Title: Effect of the PDHK inhibitor JX06 on metabolites of LPS- and ATP-stimulated mouse macrophages

Mouse bone marrow-derived macrophages were primed with LPS and then stimulated with ATP to activate the NLRP3 inflammasome, either with or without 10 µM JX06. JX06 inhibits pyruvate dehydrogenase kinase (PDHK), the enzyme that phosphorylates and switches off pyruvate dehydrogenase, which links glycolysis to the mitochondrial TCA cycle. The study reports that blocking PDHK dampens inflammasome activation and improves mitochondrial fitness, through a mechanism not tied to pyruvate dehydrogenase regulation.

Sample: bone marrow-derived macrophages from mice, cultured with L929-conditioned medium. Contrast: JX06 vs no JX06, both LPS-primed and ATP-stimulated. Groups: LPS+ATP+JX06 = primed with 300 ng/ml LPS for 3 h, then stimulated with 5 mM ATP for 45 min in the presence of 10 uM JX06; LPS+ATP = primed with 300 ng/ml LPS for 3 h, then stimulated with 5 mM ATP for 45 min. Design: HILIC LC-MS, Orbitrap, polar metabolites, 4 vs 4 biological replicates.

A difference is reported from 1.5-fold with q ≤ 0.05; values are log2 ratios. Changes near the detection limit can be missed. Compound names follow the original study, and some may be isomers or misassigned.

Of 221 compounds tested, 32 were higher and 15 lower in “LPS+ATP+JX06” than in “LPS+ATP”.

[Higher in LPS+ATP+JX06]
name	log2 ratio	replicates agreeing
ADP-mannose or GDP-fucose or ADP-glucose	+1.2	4/4
CAR 15:0	+1.1	4/4
CAR 16:0	+1.0	4/4
N-Formylglycinamide ribonucleotide	+1.0	4/4
Phosphoenolpyruvic acid	+0.9	4/4
CAR 14:0	+0.9	4/4
Phosphodimethylethanolamine	+0.9	4/4
CAR 16:1	+0.9	4/4
CMP-N-acetylneuraminic acid	+0.9	4/4
Glutathione disulfide	+0.8	4/4
GDP-mannose	+0.8	4/4
Phosphoserine	+0.8	4/4
Argininosuccinic acid	+0.8	4/4
Alanylleucine	+0.8	4/4
3-Phosphoglyceric acid or 2-Phosphoglyceric acid	+0.8	4/4
CAR 18:1	+0.8	4/4
Glyceric acid	+0.8	4/4
UDP-N-acetylglucosamine or UDP-N-acetylgalactosamine	+0.7	4/4
CAR 17:0	+0.7	4/4
3-Hydroxyisovalerylcarnitine	+0.7	4/4
CDP-choline	+0.7	4/4
Carnosine	+0.7	4/4
Carnitine	+0.7	4/4
CMP-N-trimethyl-2-aminoethylphosphonate	+0.7	4/4
N-Methylethanolamine phosphate	+0.6	4/4
UDP-glucose or UDP-galactose	+0.6	4/4
N6,N6,N6-Trimethyllysine	+0.6	4/4
Phosphocholine	+0.6	4/4
Man-beta1-4-GlcNAc	+0.6	4/4
Acetylcholine or gamma-Butyrobetaine	+0.6	4/4
Glucosamine 6-phosphate	+0.6	4/4
N-Acetylneuraminic acid	+0.6	4/4

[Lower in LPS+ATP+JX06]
compound	log2 ratio	replicates agreeing
Cysteine	-3.9	4/4
DHA	-1.3	4/4
Clupanodonic acid	-1.2	4/4
Arachidonic acid	-1.2	4/4
Dihomo-gamma-linolenic acid	-1.2	4/4
15(S)-HETrE	-1.2	4/4
N-Acetylmethionine	-1.1	4/4
9(10)-EpOME or 12(13)-EpOME	-1.1	4/4
Hypoxanthine	-0.9	4/4
Kynurenine or Formyl-5-hydroxykynurenamine	-0.9	4/4
FA 18:2	-0.8	4/4
Cysteic acid	-0.7	4/4
IMP	-0.7	4/4
Eicosenoic acid	-0.6	4/4
Inosine	-0.6	4/4

With JX06, several long-chain acylcarnitines (CAR 14:0, 15:0, 16:0, 16:1 and 18:1), carnitine and glycolytic intermediates such as phosphoenolpyruvate and 3-phosphoglycerate are higher. Free polyunsaturated fatty acids, including docosahexaenoic, arachidonic and dihomo-gamma-linolenic acids, are lower, as are the purine breakdown products hypoxanthine, IMP and inosine, so the drug partly opposes the shifts caused by LPS plus ATP. Cysteine falls about 15-fold, which has no obvious explanation, and effects of the compound other than PDHK inhibition cannot be excluded.